# Homo sapiens A0A0J9YY99 – Ig-like domain-containing protein

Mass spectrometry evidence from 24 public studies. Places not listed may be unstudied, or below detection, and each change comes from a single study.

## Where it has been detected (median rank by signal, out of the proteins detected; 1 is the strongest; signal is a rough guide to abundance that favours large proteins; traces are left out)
* aqueous humor: #86 of 640 (2 studies, 70 to 100)
* feces (microbial community with Homo sapiens): #190 of 1600 (1 study)
* ocular surface: #200 of 1600 (1 study)
* uterine fluid: #280 of 2400 (1 study)
* bronchoalveolar lavage fluid: #400 of 1800 (3 studies, 110 to 2400)
* mammary gland: #400 of 950 (1 study)
* occipital artery: #1000 of 4200 (1 study)
* temporal artery: #1100 of 4200 (1 study)
* thoracic aorta: #1600 of 6800 (1 study)
* thrombus: #700 of 1200 (1 study)
* colorectal tumor: #3100 of 8000 (2 studies, 1300 to 4900)
* white matter: #2900 of 6900 (1 study)
* synovial membrane: #3000 of 7000 (1 study)

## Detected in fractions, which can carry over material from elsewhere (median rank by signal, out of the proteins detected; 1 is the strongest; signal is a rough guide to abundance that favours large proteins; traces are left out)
* kidney machine perfusate, depleted of abundant proteins: #63 of 600 (1 study)
* blood plasma, depleted of abundant proteins: #360 of 1500 (2 studies, 160 to 570)
* mesenchymal stromal cells, extracellular vesicles: #440 of 2200 (1 study)
* amniotic fluid, extracellular vesicles: #780 of 3400 (1 study)

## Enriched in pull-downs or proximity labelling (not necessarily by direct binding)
* streptolysin O pull-down vs GFP alone, undiluted plasma, in Strep-Tactin pull-downs from pooled human blood plasma: 15x (n=3, technical repeats)
* C5a peptidase pull-down vs GFP alone, undiluted plasma, in Strep-Tactin pull-downs from pooled human blood plasma: 18x (n=3, technical repeats)
* streptolysin O pull-down vs GFP alone, plasma diluted to 50%, in Strep-Tactin pull-downs from pooled human blood plasma: 12x (n=3, technical repeats)
* C5a peptidase pull-down vs GFP alone, plasma diluted to 50%, in Strep-Tactin pull-downs from pooled human blood plasma: 11x (n=3, technical repeats)

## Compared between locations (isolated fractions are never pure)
* extracellular vesicles vs neat plasma, in Homo sapiens blood plasma: 2.4x higher (n=2, technical repeats)
* subacromial bursa vs supraspinatus tendon, in Homo sapiens: 2.4x lower (n=7)